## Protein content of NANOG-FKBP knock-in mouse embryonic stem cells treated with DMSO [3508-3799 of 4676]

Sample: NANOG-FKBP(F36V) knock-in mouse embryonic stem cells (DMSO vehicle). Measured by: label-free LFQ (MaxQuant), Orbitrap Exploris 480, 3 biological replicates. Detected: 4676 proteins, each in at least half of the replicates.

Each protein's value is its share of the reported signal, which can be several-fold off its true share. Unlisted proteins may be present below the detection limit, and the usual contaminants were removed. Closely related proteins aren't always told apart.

Rank,Gene,Accession,Share (ppm),Found in
3508,Ercc1,P07903,24,2/3
3509,Sqstm1,Q64337,24,3/3
3510,Strn,O55106,24,3/3
3511,Gemin6,Q9CX53,24,3/3
3512,Natd1,Q9DBW3,24,2/3
3513,Afg3l1,Q920A7,24,3/3
3514,Klf4,Q60793,24,3/3
3515,Ddrgk1,Q80WW9,24,3/3
3516,Minpp1,Q9Z2L6,24,2/3
3517,Aurkb,O70126,24,3/3
3518,Hic2,Q9JLZ6,24,3/3
3519,Brd1,G5E8P1,24,3/3
3520,Steep1,Q8VDP2,24,3/3
3521,Nagk,Q9QZ08,24,3/3
3522,Atp1b3,P97370,24,3/3
3523,Med1,Q925J9,24,3/3
3524,Ints8,Q80V86,24,3/3
3525,Lama5,Q61001,24,3/3
3526,Tubgcp4,Q9D4F8,24,3/3
3527,Ppil3,Q9D6L8,24,2/3
3528,Pgap1,Q3UUQ7,24,3/3
3529,Oxr1,Q4KMM3,24,3/3
3530,Mindy1,Q76LS9,24,3/3
3531,Syvn1,Q9DBY1,24,3/3
3532,Ep300,B2RWS6,24,3/3
3533,Sord,Q64442,24,3/3
3534,Pcyox1l,Q8C7K6,24,3/3
3535,Plod3,Q9R0E1,24,3/3
3536,Nom1,Q3UFM5,24,3/3
3537,Dlgap4,B1AZP2,24,3/3
3538,Rap2c,Q8BU31,24,2/3
3539,Trmt5,Q9D0C4,24,3/3
3540,Chchd6,Q91VN4,24,3/3
3541,Fam76a,Q922G2,24,3/3
3542,Apobec2,Q9WV35,24,3/3
3543,Itgav,P43406,24,3/3
3544,Smim12,Q78RX3,24,3/3
3545,Nrbp1,Q99J45,24,2/3
3546,Cdc42ep4,Q9JM96,24,3/3
3547,Tcf20,Q9EPQ8,24,3/3
3548,Zscan26,Q5RJ54,24,3/3
3549,Spns1,Q8R0G7,24,3/3
3550,Anapc5,Q8BTZ4,24,3/3
3551,Cmc2,Q8K199,24,2/3
3552,Rbm45,Q8BHN5,24,3/3
3553,Setd2,E9Q5F9,24,3/3
3554,Ror2,Q9Z138,24,3/3
3555,Dcp2,Q9CYC6,24,3/3
3556,Naa30,Q8CES0,24,3/3
3557,Spp1,P10923,23,3/3
3558,Med4,Q9CQA5,23,2/3
3559,Ints14,Q8R3P6,23,3/3
3560,Eri3,Q8C460,23,2/3
3561,Nubp2,Q9R061,23,2/3
3562,Ppp1r21,Q3TDD9,23,3/3
3563,Cog7,Q3UM29,23,3/3
3564,Fads1,Q920L1,23,2/3
3565,Ripk3,Q9QZL0,23,3/3
3566,Exoc2,Q9D4H1,23,3/3
3567,Dnaaf5,B9EJR8,23,3/3
3568,Slmap,Q3URD3,23,3/3
3569,Med25,Q8VCB2,23,3/3
3570,Wiz,O88286,23,3/3
3571,Mnt,O08789,23,3/3
3572,Dmgdh,Q9DBT9,23,3/3
3573,Bcap29,Q61334,23,3/3
3574,Arhgap32,Q811P8,23,3/3
3575,Carmil1,Q6EDY6,23,2/3
3576,Wdr6,Q99ME2,23,3/3
3577,Dnase2,P56542,23,2/3
3578,Eipr1,Q8K0G5,23,3/3
3579,Hdac3,O88895,23,3/3
3580,Itch,Q8C863,23,3/3
3581,Rprd2,Q6NXI6,23,3/3
3582,Leng8,Q8CBY3,23,3/3
3583,Topbp1,Q6ZQF0,23,3/3
3584,Nuf2,Q99P69,23,3/3
3585,Mtm1,Q9Z2C5,23,3/3
3586,Cripto,P51865,23,2/3
3587,Ajuba,Q91XC0,23,3/3
3588,Abl2,Q4JIM5,23,3/3
3589,Sgf29,Q9DA08,23,3/3
3590,Kdm2a,P59997,23,3/3
3591,Ccdc88a,Q5SNZ0,23,3/3
3592,Dicer1,Q8R418,23,3/3
3593,Chm,Q9QXG2,23,3/3
3594,Aldh5a1,Q8BWF0,23,3/3
3595,Commd2,Q8BXC6,23,3/3
3596,Pias4,Q9JM05,23,3/3
3597,Mafg,O54790,23,3/3
3598,Rab34,Q64008,23,3/3
3599,Zfp64,Q99KE8,23,3/3
3600,Exoc6b,A6H5Z3,23,3/3
3601,Eif2ak2,Q03963,23,3/3
3602,Gpatch11,Q3UFS4,23,2/3
3603,Pot1,Q91WC1,23,2/3
3604,Scrn2,Q8VCA8,23,3/3
3605,Htra2,Q9JIY5,23,3/3
3606,Prmt3,Q922H1,22,3/3
3607,Mettl1,Q9Z120,22,2/3
3608,Erf,P70459,22,3/3
3609,Brca1,P48754,22,3/3
3610,Atp13a1,Q9EPE9,22,3/3
3611,Ccdc137,Q8R0K4,22,3/3
3612,Pmf1,Q9CPV5,22,3/3
3613,Haus7,Q8BKT8,22,3/3
3614,Smpd2,O70572,22,2/3
3615,Gga1,Q8R0H9,22,3/3
3616,Tbp/Tbpl2,P29037,22,3/3
3617,Pnisr,A2AJT4,22,3/3
3618,Cxadr,P97792,22,3/3
3619,Adam10,O35598,22,3/3
3620,Actr8,Q8R2S9,22,3/3
3621,Klhdc4,Q921I2,22,3/3
3622,Ephb3,P54754,22,3/3
3623,Mcm3ap,Q9WUU9,22,3/3
3624,Pphln1,Q8K2H1,22,3/3
3625,Abcf3,Q8K268,22,3/3
3626,Taf1,Q80UV9,22,3/3
3627,Spint1,Q9R097,22,3/3
3628,Sun2,Q8BJS4,22,3/3
3629,Sec24a,Q3U2P1,22,3/3
3630,Xrn1,P97789,22,3/3
3631,Abhd12,Q99LR1,22,3/3
3632,Men1,O88559,22,3/3
3633,Rpp38,Q80UU2,22,3/3
3634,Tcf25,Q8R3L2,22,3/3
3635,Papss1,Q60967,22,3/3
3636,Itpr3,P70227,22,3/3
3637,Commd5,Q8R395,22,3/3
3638,Haus4,Q8BFT2,22,3/3
3639,Phf23,Q8BSN5,22,3/3
3640,Mdk,P12025,22,3/3
3641,Rpp14,Q9CQH8,22,3/3
3642,Zfp809,G3X9G7,22,3/3
3643,Syk,P48025,22,3/3
3644,Yeats4,Q9CR11,22,3/3
3645,Spice1,Q8C804,22,3/3
3646,Taf6l,Q8R2K4,22,3/3
3647,Haus8,Q99L00,22,3/3
3648,Slc23a2,Q9EPR4,22,2/3
3649,Pex5,O09012,22,3/3
3650,Map3k7,Q62073,22,3/3
3651,Trappc13,Q3TIR1,22,3/3
3652,L3mbtl2,P59178,22,3/3
3653,Tcf3,P15806,22,2/3
3654,Babam2,Q8K3W0,22,3/3
3655,Strn3,Q9ERG2,22,3/3
3656,Tada3,Q8R0L9,22,3/3
3657,Kdm4c,Q8VCD7,22,3/3
3658,Lnpk,Q7TQ95,22,3/3
3659,Mdm4,O35618,22,2/3
3660,Klc4,Q9DBS5,22,3/3
3661,Adar,Q99MU3,22,3/3
3662,Gusb,P12265,22,3/3
3663,Ranbp17,Q99NF8,22,3/3
3664,Rrp36,Q3UFY0,22,3/3
3665,Gabpb2,P81069,22,3/3
3666,Nup43,P59235,22,3/3
3667,Nt5dc3,Q3UHB1,22,3/3
3668,Smarcc2,Q6PDG5,22,3/3
3669,Ndrg1,Q62433,22,3/3
3670,Spg7,Q3ULF4,22,3/3
3671,Map2k7,Q8CE90,22,3/3
3672,Pde12,Q3TIU4,22,3/3
3673,Iqcb1,Q8BP00,22,3/3
3674,Kat8,Q9D1P2,22,3/3
3675,Csk,P41241,22,3/3
3676,Slc9a1,Q61165,21,3/3
3677,Rdh13,Q8CEE7,21,3/3
3678,Wwc2,Q6NXJ0,21,3/3
3679,Kdm2b,Q6P1G2,21,3/3
3680,Vps26c,O35075,21,2/3
3681,Pip4p2,Q9CZX7,21,3/3
3682,Arfgap3,Q9D8S3,21,3/3
3683,Gstp2,P46425,21,2/3
3684,Morc2a,Q69ZX6,21,3/3
3685,Tbc1d10a,P58802,21,3/3
3686,Itga3,Q62470,21,2/3
3687,Q6PIU9,Q6PIU9,21,3/3
3688,Ube2e1,P52482,21,2/3
3689,Dpp9,Q8BVG4,21,2/3
3690,Mrpl54,Q9CPW3,21,2/3
3691,Hpcal1,P62748,21,3/3
3692,Phf14,Q9D4H9,21,3/3
3693,Hscb,Q8K3A0,21,3/3
3694,Kti12,Q9D1R2,21,3/3
3695,Mnd1,Q8K396,21,3/3
3696,Spart,Q8R1X6,21,3/3
3697,Ect2,Q07139,21,3/3
3698,Babam1,Q3UI43,21,2/3
3699,Sos1,Q62245,21,3/3
3700,Brd8,Q8R3B7,21,3/3
3701,Mtif2,Q91YJ5,21,3/3
3702,Amotl2,Q8K371,21,3/3
3703,Ncaph2,Q8BSP2,21,3/3
3704,Gcdh,Q60759,21,2/3
3705,Shroom2,A2ALU4,21,3/3
3706,Camsap3,Q80VC9,21,3/3
3707,Exoc7,O35250,21,3/3
3708,Nav1,Q8CH77,21,3/3
3709,Fastkd2,Q922E6,21,3/3
3710,Akt2,Q60823,21,3/3
3711,Stau1,Q9Z108,21,3/3
3712,Ankrd13a,Q80UP5,21,3/3
3713,Shoc2,O88520,21,3/3
3714,Abitram,Q80ZQ9,21,3/3
3715,Terf2ip,Q91VL8,21,3/3
3716,Arid2,E9Q7E2,21,3/3
3717,Adat1,Q9JHI2,21,3/3
3718,Ndufb7,Q9CR61,21,3/3
3719,Igfbp2,P47877,21,3/3
3720,Kdm5c,P41230,21,3/3
3721,Aven,Q9D9K3,21,3/3
3722,Nfkb1,P25799,21,3/3
3723,Crbn,Q8C7D2,21,3/3
3724,Lrrfip2,Q91WK0,21,3/3
3725,Mrpl40,Q9Z2Q5,21,3/3
3726,Ctu2,Q3U308,21,3/3
3727,Mcl1,P97287,21,3/3
3728,Chd8,Q09XV5,21,3/3
3729,Cwc25,Q9DBF7,21,2/3
3730,Hsf1,P38532,21,2/3
3731,Nfx1,B1AY10,21,3/3
3732,Ptpmt1,Q66GT5,21,3/3
3733,Pak1,O88643,20,3/3
3734,Brpf1,B2RRD7,20,3/3
3735,Cetn3,O35648,20,3/3
3736,Aff4,Q9ESC8,20,3/3
3737,Mcat,Q8R3F5,20,3/3
3738,Brms1l,Q3U1T3,20,3/3
3739,Msi2,Q920Q6,20,3/3
3740,Q5EBG8,Q5EBG8,20,3/3
3741,Vps37a,Q8CHS8,20,3/3
3742,Tm9sf3,Q9ET30,20,3/3
3743,Cbll1,Q9JIY2,20,3/3
3744,Pcgf2,P23798,20,3/3
3745,Slc6a8,Q8VBW1,20,3/3
3746,Ncoa3,O09000,20,3/3
3747,Ccnk,O88874,20,3/3
3748,Pus3,Q9JI38,20,3/3
3749,Nipsnap3b,Q9CQE1,20,2/3
3750,Tmed4,Q8R1V4,20,3/3
3751,Tsc2,Q61037,20,3/3
3752,Mcrip1,Q3UGS4,20,2/3
3753,Fig4,Q91WF7,20,3/3
3754,Aen,Q9CZI9,20,3/3
3755,Dpy19l1,A6X919,20,3/3
3756,Dennd4c,A6H8H2,20,3/3
3757,Smg1,Q8BKX6,20,3/3
3758,Eya3,P97480,20,3/3
3759,Cst3,P21460,20,3/3
3760,Etnk1,Q9D4V0,20,3/3
3761,Hip1,Q8VD75,20,3/3
3762,Znf516,Q7TSH3,20,3/3
3763,Usf2,Q64705,20,3/3
3764,Ppp2r5a,Q6PD03,20,3/3
3765,Lrba,Q9ESE1,20,3/3
3766,Ppp3cb,P48453,20,3/3
3767,Ptk2,P34152,20,3/3
3768,Ing1,Q9QXV3,20,3/3
3769,Man1a2,P39098,20,3/3
3770,Tarbp2,P97473,20,3/3
3771,Glipr2,Q9CYL5,20,3/3
3772,Rab11fip5,Q8R361,20,3/3
3773,Ctu1,Q99J10,20,3/3
3774,Kif3b,Q61771,20,3/3
3775,Mien1,Q9CQ86,20,3/3
3776,Fkbp15,Q6P9Q6,20,3/3
3777,Mrpl45,Q9D0Q7,20,2/3
3778,Kdm4a,Q8BW72,20,3/3
3779,Spast,Q9QYY8,20,3/3
3780,Zyg11b,Q3UFS0,20,3/3
3781,rp9,P97762,20,3/3
3782,Tubgcp3,P58854,20,3/3
3783,Fndc3a,Q8BX90,20,3/3
3784,Polr2m,Q6P6I6,20,3/3
3785,Trappc6b,Q9D289,20,3/3
3786,Naa20,P61600,20,3/3
3787,Nedd1,P33215,20,3/3
3788,Gns,Q8BFR4,20,3/3
3789,Sec14l1,A8Y5H7,20,3/3
3790,Galnt1,O08912,20,3/3
3791,F11r,O88792,20,3/3
3792,Drosha,Q5HZJ0,20,3/3
3793,Myh8,P13542,19,3/3
3794,Rbm42,Q91V81,19,3/3
3795,Odf2,A3KGV1,19,3/3
3796,Vrk3,Q8K3G5,19,3/3
3797,Pigt,Q8BXQ2,19,3/3
3798,Pias2,Q8C5D8,19,3/3
3799,Q9CWU4,Q9CWU4,19,3/3